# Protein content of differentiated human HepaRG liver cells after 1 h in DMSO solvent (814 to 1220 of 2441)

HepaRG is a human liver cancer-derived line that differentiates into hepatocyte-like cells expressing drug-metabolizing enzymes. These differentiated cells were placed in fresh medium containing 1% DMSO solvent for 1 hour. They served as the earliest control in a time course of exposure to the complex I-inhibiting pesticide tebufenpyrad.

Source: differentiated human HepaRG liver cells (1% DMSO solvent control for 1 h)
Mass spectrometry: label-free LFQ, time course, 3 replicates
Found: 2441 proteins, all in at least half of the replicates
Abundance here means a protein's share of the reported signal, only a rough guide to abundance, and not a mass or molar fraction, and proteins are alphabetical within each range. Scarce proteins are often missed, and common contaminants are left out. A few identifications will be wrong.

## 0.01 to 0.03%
Gene	Name
AARS1	Alanine--tRNA ligase, cytoplasmic
ABCD3	ATP-binding cassette sub-family D member 3
ABCE1	ATP-binding cassette sub-family E member 1
ACAD10	Acyl-CoA dehydrogenase family member 10
ACAD11	Acyl-CoA dehydrogenase family member 11
ACADL	Long-chain specific acyl-CoA dehydrogenase, mitochondrial
ACOT2	Acyl-coenzyme A thioesterase 2, mitochondrial
ACOT9	Acyl-coenzyme A thioesterase 9, mitochondrial
ACSF2	Medium-chain acyl-CoA ligase ACSF2, mitochondrial
ACSM3	Acyl-coenzyme A synthetase ACSM3, mitochondrial
ACTR2	Actin-related protein 2
ACTR3	Actin-related protein 3
ADH1C	Alcohol dehydrogenase 1C
ADH6	Alcohol dehydrogenase 6
ADHFE1	Hydroxyacid-oxoacid transhydrogenase, mitochondrial
ADK	Adenosine kinase
AGK	Acylglycerol kinase, mitochondrial
AHCYL1	S-adenosylhomocysteine hydrolase-like protein 1
AHSA1	Activator of 90 kDa heat shock protein ATPase homolog 1
AIMP1	Aminoacyl tRNA synthase complex-interacting multifunctional protein 1
AIMP2	Aminoacyl tRNA synthase complex-interacting multifunctional protein 2
ALDOC	Fructose-bisphosphate aldolase C
ANXA8L1	Annexin A8-like protein 1
AP1M1	AP-1 complex subunit mu-1
AP2M1	AP-2 complex subunit mu
APOL2	Apolipoprotein L2
ARCN1	Coatomer subunit delta
ARF5	ADP-ribosylation factor 5
ARF6	ADP-ribosylation factor 6
ARHGAP1	Rho GTPase-activating protein 1
ARL3	ADP-ribosylation factor-like protein 3
ARL8B	ADP-ribosylation factor-like protein 8B
ARMCX3	Armadillo repeat-containing X-linked protein 3
ARMT1	Damage-control phosphatase ARMT1
ARPC1B	Actin-related protein 2/3 complex subunit 1B
ARPC3	Actin-related protein 2/3 complex subunit 3
ATL3	Atlastin-3
ATOX1	Copper transport protein ATOX1
ATP2B4	Plasma membrane calcium-transporting ATPase 4
ATP6V1B2	V-type proton ATPase subunit B, brain isoform
ATP6V1E1	V-type proton ATPase subunit E 1
AUH	Methylglutaconyl-CoA hydratase, mitochondrial
BANF1	Barrier-to-autointegration factor
BAX	Apoptosis regulator BAX
BLVRA	Biliverdin reductase A
BPHL	Serine hydrolase BPHL
BPNT1	3'(2'),5'-bisphosphate nucleotidase 1
BTF3L4	Transcription factor BTF3 homolog 4
C4A/C4B	Complement C4-A
CAB39	Calcium-binding protein 39
CALD1	Caldesmon
CAMK2D	Calcium/calmodulin-dependent protein kinase type II subunit delta
CAPN1	Calpain-1 catalytic subunit
CAPZA1	F-actin-capping protein subunit alpha-1
CASK	Peripheral plasma membrane protein CASK
CAST	Calpastatin
CBS	Cystathionine beta-synthase
CBX3	Chromobox protein homolog 3
CD44	CD44 antigen
CDC37	Hsp90 co-chaperone Cdc37
CDV3	Protein CDV3 homolog
CFL2	Cofilin-2
CHCHD2/CHCHD2P9	Coiled-coil-helix-coiled-coil-helix domain-containing protein 2
CKB	Creatine kinase B-type
CLU	Clusterin
CLUH	Clustered mitochondria protein homolog
CMC1	COX assembly mitochondrial protein homolog
CNBP	CCHC-type zinc finger nucleic acid binding protein
CNPY2	Protein canopy homolog 2
COASY	Bifunctional coenzyme A synthase
COMT	Catechol O-methyltransferase
COPB1	Coatomer subunit beta
COPB2	Coatomer subunit beta'
COPE	Coatomer subunit epsilon
COPG1	Coatomer subunit gamma-1
COPS8	COP9 signalosome complex subunit 8
COPZ1	Coatomer subunit zeta-1
COQ9	Ubiquinone biosynthesis protein COQ9, mitochondrial
CORO1B	Coronin-1B
CPOX	Oxygen-dependent coproporphyrinogen-III oxidase, mitochondrial
CPPED1	Serine/threonine-protein phosphatase CPPED1
CPT1A	Carnitine O-palmitoyltransferase 1, liver isoform
CRK	Adapter molecule crk
CRYL1	Lambda-crystallin homolog
CSE1L	Exportin-2
CSNK2A1/CSNK2A3	Casein kinase II subunit alpha
CTH	Cystathionine gamma-lyase
CTNNA1	Catenin alpha-1
CTNND1	Catenin delta-1
CTSZ	Cathepsin Z
CYB5B	Cytochrome b5 type B
CYP2C8	Cytochrome P450 2C8
CYP51A1	Lanosterol 14-alpha demethylase
DARS1	Aspartate--tRNA ligase, cytoplasmic
DARS2	Aspartate--tRNA ligase, mitochondrial
DDB1	DNA damage-binding protein 1
DDC	Aromatic-L-amino-acid decarboxylase
DDX17	Probable ATP-dependent RNA helicase DDX17
DDX39B	Spliceosome RNA helicase DDX39B
DDX3X/DDX3Y	ATP-dependent RNA helicase DDX3X
DECR2	Peroxisomal 2,4-dienoyl-CoA reductase [(3E)-enoyl-CoA-producing]
DHRS4L2	Dehydrogenase/reductase SDR family member 4-like 2
DHTKD1	2-oxoadipate dehydrogenase complex component E1
DIABLO	Diablo IAP-binding mitochondrial protein
DISC1	Disrupted in schizophrenia 1 protein
DLG1	Disks large homolog 1
DNAJA1	DnaJ homolog subfamily A member 1
DNAJA2	DnaJ homolog subfamily A member 2
DNPEP	Aspartyl aminopeptidase
DUSP3	Dual specificity protein phosphatase 3
DYNC1I2	Cytoplasmic dynein 1 intermediate chain 2
DYNLRB1	Dynein light chain roadblock-type 1
EEF1A2	Elongation factor 1-alpha 2
EHD4	EH domain-containing protein 4
EIF2S1	Eukaryotic translation initiation factor 2 subunit 1
EIF3A	Eukaryotic translation initiation factor 3 subunit A
EIF3B	Eukaryotic translation initiation factor 3 subunit B
EIF3C/EIF3CL	Eukaryotic translation initiation factor 3 subunit C
EIF3D	Eukaryotic translation initiation factor 3 subunit D
EIF3E	Eukaryotic translation initiation factor 3 subunit E
EIF3F	Eukaryotic translation initiation factor 3 subunit F
EIF3I	Eukaryotic translation initiation factor 3 subunit I
EIF3K	Eukaryotic translation initiation factor 3 subunit K
EIF3L	Eukaryotic translation initiation factor 3 subunit L
EIF4B	Eukaryotic translation initiation factor 4B
EIF4E	Eukaryotic translation initiation factor 4E
EIF4G1	Eukaryotic translation initiation factor 4 gamma 1
EIF6	Eukaryotic translation initiation factor 6
ELOB	Elongin-B
ELOC	Elongin-C
EMD	Emerin
EPS8L2	Epidermal growth factor receptor kinase substrate 8-like protein 2
ERH	Enhancer of rudimentary homolog
ERP44	Endoplasmic reticulum resident protein 44
ESYT1	Extended synaptotagmin-1
EZHIP	EZH inhibitory protein
FECH	Ferrochelatase, mitochondrial
FKBP2	Peptidyl-prolyl cis-trans isomerase FKBP2
FKBP4	Peptidyl-prolyl cis-trans isomerase FKBP4
FMO5	Flavin-containing monooxygenase 5
FUCA2	Plasma alpha-L-fucosidase
G3BP1	Ras GTPase-activating protein-binding protein 1
GALE	UDP-glucose 4-epimerase
GALK1	Galactokinase
GALM	Galactose mutarotase
GARS1	Glycine--tRNA ligase
GART	Trifunctional purine biosynthetic protein adenosine-3
GBF1	Golgi-specific brefeldin A-resistance guanine nucleotide exchange factor 1
GCKR	Glucokinase regulatory protein
GCLM	Glutamate--cysteine ligase regulatory subunit
GCN1	Stalled ribosome sensor GCN1
GCSH	Glycine cleavage system H protein, mitochondrial
GDA	Guanine deaminase
GDI1	Rab GDP dissociation inhibitor alpha
GET3	ATPase GET3
GFUS	GDP-L-fucose synthase
GGCT	Gamma-glutamylcyclotransferase
GNB1	Guanine nucleotide-binding protein G(I)/G(S)/G(T) subunit beta-1
GNMT	Glycine N-methyltransferase
GNS	N-acetylglucosamine-6-sulfatase
GSPT1	Eukaryotic peptide chain release factor GTP-binding subunit ERF3A
GSS	Glutathione synthetase
GSTM1	Glutathione S-transferase Mu 1
HAGH	Hydroxyacylglutathione hydrolase, mitochondrial
HARS1	Histidine--tRNA ligase, cytoplasmic
HCCS	Holocytochrome c-type synthase
HDDC2	5'-deoxynucleotidase HDDC2
HDHD5	Haloacid dehalogenase-like hydrolase domain-containing 5
HDLBP	Vigilin
HIGD1A	HIG1 domain family member 1A, mitochondrial
HKDC1	Hexokinase HKDC1
HMGCS1	Hydroxymethylglutaryl-CoA synthase, cytoplasmic
HNMT	Histamine N-methyltransferase
HNRNPM	Heterogeneous nuclear ribonucleoprotein M
HNRNPUL1	Heterogeneous nuclear ribonucleoprotein U-like protein 1
HPCAL1	Hippocalcin-like protein 1
HSD17B11	Estradiol 17-beta-dehydrogenase 11
IAH1	Isoamyl acetate-hydrolyzing esterase 1 homolog
IARS1	Isoleucine--tRNA ligase, cytoplasmic
IGF2BP2	Insulin-like growth factor 2 mRNA-binding protein 2
IL18	Interleukin-18
ILF2	Interleukin enhancer-binding factor 2
ILF3	Interleukin enhancer-binding factor 3
ILK	Scaffold protein ILK
ILVBL	2-hydroxyacyl-CoA lyase 2
IMPA1	Inositol monophosphatase 1
ISOC1	Isochorismatase domain-containing protein 1
IST1	IST1 homolog
ITGA3	Integrin alpha-3
KARS1	Lysine--tRNA ligase
KHDRBS1	KH domain-containing, RNA-binding, signal transduction-associated protein 1
KHSRP	Far upstream element-binding protein 2
KPNB1	Importin subunit beta-1
KTN1	Kinectin
L2HGDH	L-2-hydroxyglutarate dehydrogenase, mitochondrial
LACTB	Serine beta-lactamase-like protein LACTB, mitochondrial
LANCL1	Glutathione S-transferase LANCL1
LDHD	Probable D-lactate dehydrogenase, mitochondrial
LHPP	Phospholysine phosphohistidine inorganic pyrophosphate phosphatase
LRRC47	Leucine-rich repeat-containing protein 47
LSS	Lanosterol synthase
LYPLA1	Acyl-protein thioesterase 1
LYPLAL1	Lysophospholipase-like protein 1
MAIP1	m-AAA protease-interacting protein 1, mitochondrial
MAPK1	Mitogen-activated protein kinase 1
MAPRE1	Microtubule-associated protein RP/EB family member 1
MAT2A	S-adenosylmethionine synthase isoform type-2
MAT2B	Methionine adenosyltransferase 2 subunit beta
MCEE	Methylmalonyl-CoA epimerase, mitochondrial
ME2	NAD-dependent malic enzyme, mitochondrial
MFGE8	Lactadherin
MIX23	Protein MIX23
MLEC	Malectin
MLYCD	Malonyl-CoA decarboxylase, mitochondrial
MPC1	Mitochondrial pyruvate carrier 1
MRPS22	Small ribosomal subunit protein mS22
MRPS27	Small ribosomal subunit protein mS27
MT-ATP8	ATP synthase F(0) complex subunit 8
MT-CO1	Cytochrome c oxidase subunit 1
MTAP	S-methyl-5'-thioadenosine phosphorylase
MTCH1	Mitochondrial carrier homolog 1
MTDH	Protein LYRIC
MYG1	MYG1 exonuclease
NAP1L1	Nucleosome assembly protein 1-like 1
NAPA	Alpha-soluble NSF attachment protein
NAPRT	Nicotinate phosphoribosyltransferase
NDRG1	Protein NDRG1
NDUFA11	NADH dehydrogenase [ubiquinone] 1 alpha subcomplex subunit 11
NDUFA12	NADH dehydrogenase [ubiquinone] 1 alpha subcomplex subunit 12
NDUFA2	NADH dehydrogenase [ubiquinone] 1 alpha subcomplex subunit 2
NDUFA9	NADH dehydrogenase [ubiquinone] 1 alpha subcomplex subunit 9, mitochondrial
NDUFB3	NADH dehydrogenase [ubiquinone] 1 beta subcomplex subunit 3
NDUFB6	NADH dehydrogenase [ubiquinone] 1 beta subcomplex subunit 6
NDUFB8	NADH dehydrogenase [ubiquinone] 1 beta subcomplex subunit 8, mitochondrial
NDUFC2	NADH dehydrogenase [ubiquinone] 1 subunit C2
NDUFS3	NADH dehydrogenase [ubiquinone] iron-sulfur protein 3, mitochondrial
NDUFS4	NADH dehydrogenase [ubiquinone] iron-sulfur protein 4, mitochondrial
NDUFS5	NADH dehydrogenase [ubiquinone] iron-sulfur protein 5
NDUFS6	NADH dehydrogenase [ubiquinone] iron-sulfur protein 6, mitochondrial
NDUFV1	NADH dehydrogenase [ubiquinone] flavoprotein 1, mitochondrial
NDUFV2	NADH dehydrogenase [ubiquinone] flavoprotein 2, mitochondrial
NIBAN2	Protein Niban 2
NIPSNAP2	Protein NipSnap homolog 2
NIT1	Deaminated glutathione amidase
NIT2	Omega-amidase NIT2
NLN	Neurolysin, mitochondrial
NME3	Nucleoside diphosphate kinase 3
NPEPPS	Puromycin-sensitive aminopeptidase
NRAS	GTPase NRas
NSDHL	Sterol-4-alpha-carboxylate 3-dehydrogenase, decarboxylating
OCIAD2	OCIA domain-containing protein 2
OSBP	Oxysterol-binding protein 1
OTUB1	Ubiquitin thioesterase OTUB1
PABPC4	Polyadenylate-binding protein 4
PACSIN2	Protein kinase C and casein kinase substrate in neurons protein 2
PAPSS2	Bifunctional 3'-phosphoadenosine 5'-phosphosulfate synthase 2
PARP9	Protein mono-ADP-ribosyltransferase PARP9
PARVA	Alpha-parvin
PBLD	Phenazine biosynthesis-like domain-containing protein
PCNA	Proliferating cell nuclear antigen
PCYT2	Ethanolamine-phosphate cytidylyltransferase
PDCD5	Programmed cell death protein 5
PECR	Peroxisomal trans-2-enoyl-CoA reductase
PFKL	ATP-dependent 6-phosphofructokinase, liver type
PFN2	Profilin-2
PHGDH	D-3-phosphoglycerate dehydrogenase
PHPT1	14 kDa phosphohistidine phosphatase
PIN1	Peptidyl-prolyl cis-trans isomerase NIMA-interacting 1
PIPOX	Peroxisomal sarcosine oxidase
PITRM1	Presequence protease, mitochondrial
PLGRKT	Plasminogen receptor (KT)
PMPCA	Mitochondrial-processing peptidase subunit alpha
PMVK	Phosphomevalonate kinase
PNP	Purine nucleoside phosphorylase
PON2	Serum paraoxonase/arylesterase 2
PPIL3	Peptidyl-prolyl cis-trans isomerase-like 3
PPP1R7	Protein phosphatase 1 regulatory subunit 7
PRKAR1A	cAMP-dependent protein kinase type I-alpha regulatory subunit
PRKDC	DNA-dependent protein kinase catalytic subunit
PRMT1	Protein arginine N-methyltransferase 1
PRPS1	Ribose-phosphate pyrophosphokinase 1
PSMB5	Proteasome subunit beta type-5
PSMB6	Proteasome subunit beta type-6
PSMB7	Proteasome subunit beta type-7
PSMC1	26S proteasome regulatory subunit 4
PSMC2	26S proteasome regulatory subunit 7
PSMC3	26S proteasome regulatory subunit 6A
PSMC4	26S proteasome regulatory subunit 6B
PSMC5	26S proteasome regulatory subunit 8
PSMC6	26S proteasome regulatory subunit 10B
PSMD1	26S proteasome non-ATPase regulatory subunit 1
PSMD12	26S proteasome non-ATPase regulatory subunit 12
PSMD13	26S proteasome non-ATPase regulatory subunit 13
PSMD14	26S proteasome non-ATPase regulatory subunit 14
PSMD2	26S proteasome non-ATPase regulatory subunit 2
PSMD3	26S proteasome non-ATPase regulatory subunit 3
PSMD5	26S proteasome non-ATPase regulatory subunit 5
PSMD6	26S proteasome non-ATPase regulatory subunit 6
PSMD7	26S proteasome non-ATPase regulatory subunit 7
PTGR2	Prostaglandin reductase 2
PTMA	Prothymosin alpha
PTPN11	Tyrosine-protein phosphatase non-receptor type 11
PXMP2	Peroxisomal membrane protein 2
PYGB	Glycogen phosphorylase, brain form
QARS1	Glutamine--tRNA ligase
RAB2A	Ras-related protein Rab-2A
RAD23B	UV excision repair protein RAD23 homolog B
RALA	Ras-related protein Ral-A
RARS1	Arginine--tRNA ligase, cytoplasmic
RDH11	Retinol dehydrogenase 11
RDH5	Retinol dehydrogenase 5
REEP5	Receptor expression-enhancing protein 5
RER1	Protein RER1
RO60	RNA-binding protein RO60
RP2	Protein XRP2
RPS29	Small ribosomal subunit protein uS14
RRAS2	Ras-related protein R-Ras2
RTRAF	RNA transcription, translation and transport factor protein
RUVBL1	RuvB-like 1
RUVBL2	RuvB-like 2
SAR1B	Small COPII coat GTPase SAR1B
SARDH	Sarcosine dehydrogenase, mitochondrial
SBDS	Ribosome maturation protein SBDS
SDF4	45 kDa calcium-binding protein
SDHC	Succinate dehydrogenase cytochrome b560 subunit, mitochondrial
SDSL	Serine dehydratase-like
SEC14L2	SEC14-like protein 2
SEC24C	Protein transport protein Sec24C
SEC31A	Protein transport protein Sec31A
SEC61A1/SEC61A2	Protein transport protein Sec61 subunit alpha isoform 1
SEC61B	Protein transport protein Sec61 subunit beta
SERPINB6	Serpin B6
SFXN3	Sideroflexin-3
SLC25A10	Mitochondrial dicarboxylate carrier
SLC27A2	Long-chain fatty acid transport protein 2
SLC2A1	Solute carrier family 2, facilitated glucose transporter member 1
SLC37A4	Glucose-6-phosphate exchanger SLC37A4
SLC39A7	Zinc transporter SLC39A7
SLC3A2	Amino acid transporter heavy chain SLC3A2
SNRPB/SNRPN	Small nuclear ribonucleoprotein-associated proteins B and B'
SNRPD1	Small nuclear ribonucleoprotein Sm D1
SNRPD2	Small nuclear ribonucleoprotein Sm D2
SNRPD3	Small nuclear ribonucleoprotein Sm D3
SNX3	Sorting nexin-3
SPCS2	Signal peptidase complex subunit 2
SPCS3	Signal peptidase complex subunit 3
SPRYD4	SPRY domain-containing protein 4
SRM	Spermidine synthase
SRP9	Signal recognition particle 9 kDa protein
SRPRA	Signal recognition particle receptor subunit alpha
SRPRB	Signal recognition particle receptor subunit beta
SRRT	Serrate RNA effector molecule homolog
SRSF1	Serine/arginine-rich splicing factor 1
SSB	Lupus La protein
SSBP1	Single-stranded DNA-binding protein, mitochondrial
SSR1	Translocon-associated protein subunit alpha
ST13/ST13P5/ST13P4	Hsc70-interacting protein
STARD10	START domain-containing protein 10
STAT1	Signal transducer and activator of transcription 1-alpha/beta
STAT3	Signal transducer and activator of transcription 3
STBD1	Starch-binding domain-containing protein 1
STEAP3	Metalloreductase STEAP3
STIP1	Stress-induced-phosphoprotein 1
STRAP	Serine-threonine kinase receptor-associated protein
STT3A	Dolichyl-diphosphooligosaccharide--protein glycosyltransferase subunit STT3A
SYNCRIP	Heterogeneous nuclear ribonucleoprotein Q
TACO1	Translational activator of cytochrome c oxidase 1
TAF15	TATA-binding protein-associated factor 2N
TAPBP	Tapasin
TARDBP	TAR DNA-binding protein 43
TARS1	Threonine--tRNA ligase 1, cytoplasmic
TBRG4	FAST kinase domain-containing protein 4
TFAM	Transcription factor A, mitochondrial
TFG	Protein TFG
TIMM44	Mitochondrial import inner membrane translocase subunit TIM44
TIMM50	Mitochondrial import inner membrane translocase subunit TIM50
TIMM9	Mitochondrial import inner membrane translocase subunit Tim9
TM9SF3	Transmembrane 9 superfamily member 3
TMED4	Transmembrane emp24 domain-containing protein 4
TMED5	Transmembrane emp24 domain-containing protein 5
TMEM205	Transmembrane protein 205
TNPO1	Transportin-1
TOLLIP	Toll-interacting protein
TOMM40	Mitochondrial import receptor subunit TOM40 homolog
TOMM5	Mitochondrial import receptor subunit TOM5 homolog
TP53I3	Quinone oxidoreductase PIG3
TRIM28	Transcription intermediary factor 1-beta
TRMT10C	tRNA methyltransferase 10 homolog C
TSFM	Elongation factor Ts, mitochondrial
TSN	Translin
TTC38	Tetratricopeptide repeat protein 38
TWF1	Twinfilin-1
TXNL1	Thioredoxin-like protein 1
TYMP	Thymidine phosphorylase
UBE2D3/UBE2D2	Ubiquitin-conjugating enzyme E2 D3
UBE2L3	Ubiquitin-conjugating enzyme E2 L3
UBE2V1	Ubiquitin-conjugating enzyme E2 variant 1
UGT2A3	UDP-glucuronosyltransferase 2A3
UGT2B4	UDP-glucuronosyltransferase 2B4
USO1	General vesicular transport factor p115
USP14	Ubiquitin carboxyl-terminal hydrolase 14
VAMP3/VAMP2	Vesicle-associated membrane protein 3
VAPB	Vesicle-associated membrane protein-associated protein B/C
VPS29	Vacuolar protein sorting-associated protein 29
VPS35	Vacuolar protein sorting-associated protein 35
WARS1	Tryptophan--tRNA ligase, cytoplasmic
YBX1/YBX3	Y-box-binding protein 1